**Human hepatic stellate cells compared with hepatocytes (rows 1–199 of 2786)**

This comparison sets hepatic stellate cells against hepatocytes, both isolated from human liver and analysed by label-free mass spectrometry. Stellate cells are pericyte-like cells that store vitamin A and, once activated, produce collagen and scar matrix in liver fibrosis. Hepatocytes carry out most of the liver's metabolic, detoxifying and secretory work.

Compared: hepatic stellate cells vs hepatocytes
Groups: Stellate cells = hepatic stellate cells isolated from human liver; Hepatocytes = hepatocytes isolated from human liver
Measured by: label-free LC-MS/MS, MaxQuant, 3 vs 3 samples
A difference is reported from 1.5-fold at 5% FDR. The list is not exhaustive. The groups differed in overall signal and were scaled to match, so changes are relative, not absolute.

Of 5377 proteins tested, 1408 were higher and 1378 lower in “Stellate cells” than in “Hepatocytes”.

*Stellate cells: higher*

| gene | accession | description | fold change | same direction in | q |
| --- | --- | --- | --- | --- | --- |
| COL1A2 | P08123 | Collagen alpha-2(I) chain | 1500-fold | 3/3 | 5e-05 |
| COL1A1 | P02452 | Collagen alpha-1(I) chain | 1100-fold | 3/3 | 7e-06 |
| IGFBP7 | Q16270 | Insulin-like growth factor-binding protein 7 | 280-fold | 3/3 | 1e-05 |
| TPM4 | P67936 | Tropomyosin alpha-4 chain | 240-fold | 3/3 | 7e-06 |
| PLOD2 | O00469 | Procollagen-lysine,2-oxoglutarate 5-dioxygenase 2 | 230-fold | 3/3 | 2e-05 |
| CD44 | P16070 | CD44 antigen | 230-fold | 3/3 | 7e-06 |
| TUBB6 | Q9BUF5 | Tubulin beta-6 chain | 210-fold | 3/3 | 1e-05 |
| MXRA7 | P84157 | Matrix-remodeling-associated protein 7 | 210-fold | 3/3 | 7e-06 |
| PKM | P14618 | Pyruvate kinase PKM | 210-fold | 3/3 | 2e-05 |
| FHL1 | Q13642 | Four and a half LIM domains protein 1 | 190-fold | 3/3 | 3e-06 |
| IKBIP | Q70UQ0 | Inhibitor of nuclear factor kappa-B kinase-interacting protein | 180-fold | 3/3 | 0.0003 |
| EHD2 | Q9NZN4 | EH domain-containing protein 2 | 170-fold | 3/3 | 6e-06 |
| SERPINE2 | P07093 | Glia-derived nexin | 160-fold | 3/3 | 3e-05 |
| FLNA | P21333 | Filamin-A | 140-fold | 3/3 | 2e-06 |
| BASP1 | P80723 | Brain acid soluble protein 1 | 130-fold | 3/3 | 3e-05 |
| PFKP | Q01813 | ATP-dependent 6-phosphofructokinase, platelet type | 130-fold | 3/3 | 7e-06 |
| COL4A1 | P02462 | Collagen alpha-1(IV) chain | 120-fold | 3/3 | 0.0002 |
| LUZP1 | Q86V48 | Leucine zipper protein 1 | 110-fold | 3/3 | 4e-05 |
| SFXN3 | Q9BWM7 | Sideroflexin-3 | 100-fold | 3/3 | 5e-05 |
| AHNAK2 | Q8IVF2 | Protein AHNAK2 | 91-fold | 3/3 | 0.001 |
| SLC38A2 | Q96QD8 | Sodium-coupled neutral amino acid symporter 2 | 90-fold | 3/3 | 1e-05 |
| LGALS3 | P17931 | Galectin-3 | 87-fold | 3/3 | 0.0002 |
| MARCKS | P29966 | Myristoylated alanine-rich C-kinase substrate | 86-fold | 3/3 | 5e-06 |
| SLC3A2 | P08195 | Amino acid transporter heavy chain SLC3A2 | 85-fold | 3/3 | 5e-06 |
| CPA4 | Q9UI42 | Carboxypeptidase A4 | 84-fold | 3/3 | 0.0003 |
| FKBP9 | O95302 | Peptidyl-prolyl cis-trans isomerase FKBP9 | 84-fold | 3/3 | 6e-06 |
| CTPS1 | P17812 | CTP synthase 1 | 83-fold | 3/3 | 0.0002 |
| LAMB1 | P07942 | Laminin subunit beta-1 | 83-fold | 3/3 | 0.0007 |
| FLNC | Q14315 | Filamin-C | 75-fold | 3/3 | 6e-07 |
| PPIC | P45877 | Peptidyl-prolyl cis-trans isomerase C | 74-fold | 3/3 | 8e-06 |
| EPB41L2 | O43491 | Band 4.1-like protein 2 | 72-fold | 3/3 | 0.0004 |
| ENAH | Q8N8S7 | Protein enabled homolog | 69-fold | 3/3 | 0.0004 |
| CRTAP | O75718 | Cartilage-associated protein | 66-fold | 3/3 | 3e-05 |
| HK1 | P19367 | Hexokinase-1 | 61-fold | 3/3 | 0.0002 |
| SLC25A24 | Q6NUK1 | Mitochondrial adenyl nucleotide antiporter SLC25A24 | 58-fold | 3/3 | 2e-05 |
| LAMC1 | P11047 | Laminin subunit gamma-1 | 56-fold | 3/3 | 2e-05 |
| TPBG | Q13641 | Trophoblast glycoprotein | 56-fold | 3/3 | 0.0005 |
| CAVIN2 | O95810 | Caveolae-associated protein 2 | 55-fold | 3/3 | 0.001 |
| ITGAV | P06756 | Integrin alpha-V | 54-fold | 3/3 | 1e-05 |
| PYCR1 | P32322 | Pyrroline-5-carboxylate reductase 1, mitochondrial | 53-fold | 3/3 | 3e-05 |
| LDHB | P07195 | L-lactate dehydrogenase B chain | 52-fold | 3/3 | 0.0004 |
| TTYH3 | Q9C0H2 | Protein tweety homolog 3 | 52-fold | 3/3 | 0.0001 |
| GSTP1 | P09211 | Glutathione S-transferase P | 49-fold | 3/3 | 0.002 |
| EPG5 | Q9HCE0 | Ectopic P granules protein 5 homolog | 49-fold | 3/3 | 3e-05 |
| PPME1 | Q9Y570 | Protein phosphatase methylesterase 1 | 48-fold | 3/3 | 9e-05 |
| MAGED2 | Q9UNF1 | Melanoma-associated antigen D2 | 47-fold | 3/3 | 0.0003 |
| TPM1 | Q6ZN40 | Tropomyosin 1 | 47-fold | 3/3 | 3e-06 |
| ACOT7 | O00154 | Cytosolic acyl coenzyme A thioester hydrolase | 46-fold | 3/3 | 2e-05 |
| RRAS | P10301 | Ras-related protein R-Ras | 46-fold | 3/3 | 1e-05 |

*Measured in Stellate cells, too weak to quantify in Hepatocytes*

| gene name | accession | protein | replicates detected |
| --- | --- | --- | --- |
| TAGLN | Q01995 | Transgelin | 3/3 |
| MYOF | Q9NZM1 | Myoferlin | 3/3 |
| PTGIS | Q16647 | Prostacyclin synthase | 3/3 |
| FKBP10 | Q96AY3 | Peptidyl-prolyl cis-trans isomerase FKBP10 | 3/3 |
| COL3A1 | P02461 | Collagen alpha-1(III) chain | 3/3 |
| G6PD | P11413 | Glucose-6-phosphate 1-dehydrogenase | 3/3 |
| S100A6 | P06703 | Protein S100-A6 | 3/3 |
| UCHL1 | P09936 | Ubiquitin carboxyl-terminal hydrolase isozyme L1 | 3/3 |
| CAV1 | Q03135 | Caveolin-1 | 3/3 |
| COL12A1 | Q99715 | Collagen alpha-1(XII) chain | 3/3 |
| DBN1 | Q16643 | Drebrin | 3/3 |
| SPARC | P09486 | SPARC | 3/3 |
| FAP | Q12884 | Prolyl endopeptidase FAP | 3/3 |
| ITGA2 | P17301 | Integrin alpha-2 | 3/3 |
| CRYAB | P02511 | Alpha-crystallin B chain | 3/3 |
| TP53I11 | O14683 | Tumor protein p53-inducible protein 11 | 3/3 |
| CNN1 | P51911 | Calponin-1 | 3/3 |
| CEMIP | Q8WUJ3 | Cell migration-inducing and hyaluronan-binding protein | 3/3 |
| HSPB6 | O14558 | Heat shock protein beta-6 | 3/3 |
| PDLIM7 | Q9NR12 | PDZ and LIM domain protein 7 | 3/3 |
| NEXN | Q0ZGT2 | Nexilin | 3/3 |
| SERPINE1 | P05121 | Plasminogen activator inhibitor 1 | 3/3 |
| MRC2 | Q9UBG0 | C-type mannose receptor 2 | 3/3 |
| THY1 | P04216 | Thy-1 membrane glycoprotein | 3/3 |
| ENG | P17813 | Endoglin | 3/3 |
| MAP1A | P78559 | Microtubule-associated protein 1A | 3/3 |
| ALDH1L2 | Q3SY69 | Mitochondrial 10-formyltetrahydrofolate dehydrogenase | 3/3 |
| SLC1A5 | Q15758 | Neutral amino acid transporter B(0) | 3/3 |
| AKAP12 | Q02952 | A-kinase anchor protein 12 | 3/3 |
| CAVIN3 | Q969G5 | Caveolae-associated protein 3 | 3/3 |
| UACA | Q9BZF9 | Uveal autoantigen with coiled-coil domains and ankyrin repeats | 3/3 |
| RCN3 | Q96D15 | Reticulocalbin-3 | 3/3 |
| STING1 | Q86WV6 | Stimulator of interferon genes protein | 3/3 |
| NQO1 | P15559 | NAD(P)H dehydrogenase [quinone] 1 | 3/3 |
| SYNPO2 | Q9UMS6 | Synaptopodin-2 | 3/3 |
| MTHFD1L | Q6UB35 | Monofunctional C1-tetrahydrofolate synthase, mitochondrial | 3/3 |
| ATP1B3 | P54709 | Sodium/potassium-transporting ATPase subunit beta-3 | 3/3 |
| ITGA11 | Q9UKX5 | Integrin alpha-11 | 3/3 |
| SLC16A3 | O15427 | Monocarboxylate transporter 4 | 3/3 |
| CNTNAP1 | P78357 | Contactin-associated protein 1 | 3/3 |
| P3H3 | Q8IVL6 | Prolyl 3-hydroxylase 3 | 3/3 |
| MYL9 | P24844 | Myosin regulatory light polypeptide 9 | 3/3 |
| GPX8 | Q8TED1 | Probable glutathione peroxidase 8 | 3/3 |
| FBLIM1 | Q8WUP2 | Filamin-binding LIM protein 1 | 3/3 |
| IFI16 | Q16666 | Gamma-interferon-inducible protein 16 | 3/3 |
| DAB2 | P98082 | Disabled homolog 2 | 3/3 |
| COL4A2 | P08572 | Collagen alpha-2(IV) chain | 3/3 |
| PTGS1 | P23219 | Prostaglandin G/H synthase 1 | 3/3 |
| HK2 | E9PB90 | Hexokinase | 3/3 |
| NIBAN2 | Q96TA1 | Protein Niban 2 | 3/3 |

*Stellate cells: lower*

| gene | accession | protein | fold change | same direction in | q |
| --- | --- | --- | --- | --- | --- |
| ADH4 | P08319 | All-trans-retinol dehydrogenase [NAD(+)] ADH4 | 12000-fold | 2/2 | 7e-07 |
| UGT2B4 | P06133 | UDP-glucuronosyltransferase 2B4 | 5600-fold | 2/2 | 5e-07 |
| GSTA1 | P08263 | Glutathione S-transferase A1 | 4300-fold | 2/2 | 7e-07 |
| CYP3A4 | P08684 | Cytochrome P450 3A4 | 3600-fold | 2/2 | 6e-06 |
| FABP1 | P07148 | Fatty acid-binding protein, liver | 3500-fold | 3/3 | 4e-07 |
| CYP2E1 | P05181 | Cytochrome P450 2E1 | 3400-fold | 2/2 | 1e-06 |
| SLC27A5 | Q9Y2P5 | Long-chain fatty acid transport protein 5 | 2800-fold | 2/2 | 7e-07 |
| ADH1B | P00325 | All-trans-retinol dehydrogenase [NAD(+)] ADH1B | 1700-fold | 3/3 | 2e-06 |
| HP | P00738 | Haptoglobin | 1400-fold | 3/3 | 4e-06 |
| ALDOB | P05062 | Fructose-bisphosphate aldolase B | 1300-fold | 3/3 | 0.0002 |
| GLYAT | Q6IB77 | Glycine N-acyltransferase | 1200-fold | 3/3 | 2e-06 |
| UGT2B7 | P16662 | UDP-glucuronosyltransferase 2B7 | 1200-fold | 3/3 | 5e-07 |
| ACSM2B | Q68CK6 | Acyl-coenzyme A synthetase ACSM2B, mitochondrial | 1100-fold | 3/3 | 9e-07 |
| ECHDC2 | Q86YB7 | Enoyl-CoA hydratase domain-containing protein 2, mitochondrial | 1100-fold | 3/3 | 1e-06 |
| HSD17B6 | O14756 | 17-beta-hydroxysteroid dehydrogenase type 6 | 1100-fold | 3/3 | 2e-06 |
| ACSL5 | Q9ULC5 | Long-chain-fatty-acid--CoA ligase 5 | 1100-fold | 2/2 | 7e-06 |
| CYP4F3 | Q08477 | Cytochrome P450 4F3 | 950-fold | 2/2 | 5e-07 |
| ORM1 | P02763 | Alpha-1-acid glycoprotein 1 | 920-fold | 2/2 | 5e-06 |
| AGMAT | Q9BSE5 | Guanidino acid hydrolase, mitochondrial | 900-fold | 3/3 | 5e-07 |
| HAO1 | Q9UJM8 | 2-Hydroxyacid oxidase 1 | 870-fold | 3/3 | 2e-06 |
| EPHX2 | P34913 | Bifunctional epoxide hydrolase 2 | 820-fold | 3/3 | 4e-06 |
| FMO3 | P31513 | Flavin-containing monooxygenase 3 | 760-fold | 2/2 | 9e-06 |
| AGXT | P21549 | Alanine--glyoxylate aminotransferase | 760-fold | 3/3 | 5e-07 |
| IQGAP2 | Q13576 | Ras GTPase-activating-like protein IQGAP2 | 740-fold | 3/3 | 4e-06 |
| ENTPD5 | O75356 | Nucleoside diphosphate phosphatase ENTPD5 | 730-fold | 3/3 | 5e-07 |
| OTC | P00480 | Ornithine transcarbamylase, mitochondrial | 730-fold | 3/3 | 2e-06 |
| UGT2B15 | P54855 | UDP-glucuronosyltransferase 2B15 | 700-fold | 3/3 | 1e-06 |
| RIDA | P52758 | 2-iminobutanoate/2-iminopropanoate deaminase | 700-fold | 3/3 | 2e-06 |
| BDH1 | Q02338 | D-beta-hydroxybutyrate dehydrogenase, mitochondrial | 680-fold | 3/3 | 4e-07 |
| HMGCS2 | P54868 | Hydroxymethylglutaryl-CoA synthase, mitochondrial | 680-fold | 3/3 | 4e-05 |
| BAAT | Q14032 | Bile acid-CoA:amino acid N-acyltransferase | 620-fold | 2/2 | 6e-06 |
| ADHFE1 | Q8IWW8 | Hydroxyacid-oxoacid transhydrogenase, mitochondrial | 600-fold | 2/2 | 8e-06 |
| SPTBN2 | O15020 | Spectrin beta chain, non-erythrocytic 2 | 580-fold | 2/2 | 7e-06 |
| ACSM2A | Q08AH3 | Acyl-coenzyme A synthetase ACSM2A, mitochondrial | 560-fold | 2/2 | 3e-06 |
| AOX1 | Q06278 | Aldehyde oxidase | 550-fold | 2/2 | 9e-06 |
| GLDC | P23378 | Glycine dehydrogenase (decarboxylating), mitochondrial | 470-fold | 3/3 | 5e-06 |
| ALB | P02768 | Albumin | 470-fold | 3/3 | 1e-05 |
| PPL | O60437 | Periplakin | 450-fold | 3/3 | 8e-05 |
| SLC27A2 | O14975 | Long-chain fatty acid transport protein 2 | 450-fold | 3/3 | 5e-07 |
| ARG1 | P05089 | Arginase-1 | 430-fold | 3/3 | 1e-06 |
| AADAC | P22760 | Arylacetamide deacetylase | 420-fold | 3/3 | 2e-06 |
| SORD | Q00796 | Sorbitol dehydrogenase | 410-fold | 3/3 | 3e-06 |
| GPT | P24298 | Alanine aminotransferase 1 | 410-fold | 3/3 | 2e-05 |
| MTARC2 | Q969Z3 | Mitochondrial amidoxime reducing component 2 | 410-fold | 3/3 | 2e-05 |
| PECR | Q9BY49 | Peroxisomal trans-2-enoyl-CoA reductase | 360-fold | 3/3 | 7e-07 |
| MAOB | P27338 | Amine oxidase [flavin-containing] B | 310-fold | 3/3 | 5e-07 |
| FGG | P02679 | Fibrinogen gamma chain | 290-fold | 3/3 | 0.0002 |
| ECHDC3 | Q96DC8 | Enoyl-CoA hydratase domain-containing protein 3, mitochondrial | 280-fold | 3/3 | 4e-06 |
| SARDH | Q9UL12 | Sarcosine dehydrogenase, mitochondrial | 270-fold | 3/3 | 4e-06 |
| CYP4F11 | Q9HBI6 | Cytochrome P450 4F11 | 270-fold | 3/3 | 7e-05 |

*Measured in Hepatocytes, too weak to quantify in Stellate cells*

| symbol | accession | description | replicates detected |
| --- | --- | --- | --- |
| BHMT | Q93088 | Betaine--homocysteine S-methyltransferase 1 | 3/3 |
| CYP4A11 | Q02928 | Cytochrome P450 4A11 | 3/3 |
| ADH1A | P07327 | Alcohol dehydrogenase 1A | 3/3 |
| CYP2C8 | P10632 | Cytochrome P450 2C8 | 3/3 |
| CYP2D6/CYP2D7 | P10635 | Cytochrome P450 2D6 | 3/3 |
| TF | P02787 | Serotransferrin | 3/3 |
| HPD | P32754 | 4-hydroxyphenylpyruvate dioxygenase | 3/3 |
| HSD17B13 | Q7Z5P4 | 17-beta-hydroxysteroid dehydrogenase 13 | 3/3 |
| ADH6 | P28332 | Alcohol dehydrogenase 6 | 3/3 |
| CYP8B1 | Q9UNU6 | 7-alpha-hydroxycholest-4-en-3-one 12-alpha-hydroxylase | 3/3 |
| FMO5 | P49326 | Flavin-containing monooxygenase 5 | 3/3 |
| ADH1C | P00326 | Alcohol dehydrogenase 1C | 3/3 |
| SULT2A1 | Q06520 | Sulfotransferase 2A1 | 3/3 |
| HGD | Q93099 | Homogentisate 1,2-dioxygenase | 3/3 |
| PON3 | Q15166 | Serum paraoxonase/lactonase 3 | 3/3 |
| CA2 | P00918 | Carbonic anhydrase 2 | 3/3 |
| UGT2B10 | P36537 | UDP-glucuronosyltransferase 2B10 | 3/3 |
| GPD1 | P21695 | Glycerol-3-phosphate dehydrogenase [NAD(+)], cytoplasmic | 3/3 |
| PKLR | P30613 | Pyruvate kinase PKLR | 3/3 |
| SLC2A2 | P11168 | Solute carrier family 2, facilitated glucose transporter member 2 | 3/3 |
| AKR1C4 | P17516 | Aldo-keto reductase family 1 member C4 | 3/3 |
| ASGR1 | P07306 | Asialoglycoprotein receptor 1 | 3/3 |
| CYP3A5 | P20815 | Cytochrome P450 3A5 | 3/3 |
| CYP2B6 | P20813 | Cytochrome P450 2B6 | 3/3 |
| BHMT2 | Q9H2M3 | S-methylmethionine--homocysteine S-methyltransferase BHMT2 | 3/3 |
| ASPDH | A6ND91 | Aspartate dehydrogenase domain-containing protein | 3/3 |
| ACSM5 | Q6NUN0 | Acyl-coenzyme A synthetase ACSM5, mitochondrial | 3/3 |
| PAH | P00439 | Phenylalanine-4-hydroxylase | 3/3 |
| KHK | P50053 | Ketohexokinase | 3/3 |
| ABCC6 | A0A0G2JMG3 | ATP-binding cassette sub-family C member 6 | 3/3 |
| UPB1 | Q9UBR1 | Beta-ureidopropionase | 3/3 |
| LDHD | Q86WU2 | Probable D-lactate dehydrogenase, mitochondrial | 3/3 |
| SERPINC1 | P01008 | Antithrombin-III | 3/3 |
| ALDH8A1 | Q9H2A2 | 2-aminomuconic semialdehyde dehydrogenase | 3/3 |
| DAO | P14920 | D-amino-acid oxidase | 3/3 |
| APCS | P02743 | Serum amyloid P-component | 3/3 |
| C4BPA | P04003 | C4b-binding protein alpha chain | 3/3 |
| ACSM3 | Q53FZ2 | Acyl-coenzyme A synthetase ACSM3, mitochondrial | 3/3 |
| DPYS | Q14117 | Dihydropyrimidinase | 3/3 |
| AKR1D1 | P51857 | Aldo-keto reductase family 1 member D1 | 3/3 |
| ASGR2 | P07307 | Asialoglycoprotein receptor 2 | 3/3 |
| UROC1 | Q96N76 | Urocanate hydratase | 3/3 |
| PALM3 | A6NDB9 | Paralemmin-3 | 3/3 |
| CRP | P02741 | C-reactive protein | 3/3 |
| CYP4F2 | P78329 | Cytochrome P450 4F2 | 3/3 |
| CHDH | Q8NE62 | Choline dehydrogenase, mitochondrial | 3/3 |
| CLYBL | Q8N0X4 | Citramalyl-CoA lyase, mitochondrial | 3/3 |
| GNMT | Q14749 | Glycine N-methyltransferase | 3/3 |
| HAO2 | Q9NYQ3 | 2-Hydroxyacid oxidase 2 | 3/3 |
| PRODH2 | Q9UF12 | Hydroxyproline dehydrogenase | 3/3 |

Higher in stellate cells are fibrillar collagens I and III, collagen-modifying enzymes such as PLOD2 and FKBP10, SPARC and fibroblast activation protein. The contractile proteins transgelin and filamins also rise, all hallmarks of activated, myofibroblast-like stellate cells. Lower are hepatocyte functions: cytochromes P450, UDP-glucuronosyltransferases, alcohol dehydrogenases, urea-cycle ornithine transcarbamylase and plasma proteins such as haptoglobin and transferrin. Stellate cells become activated when isolated and cultured, so the matrix signature may exceed that of quiescent cells in healthy liver.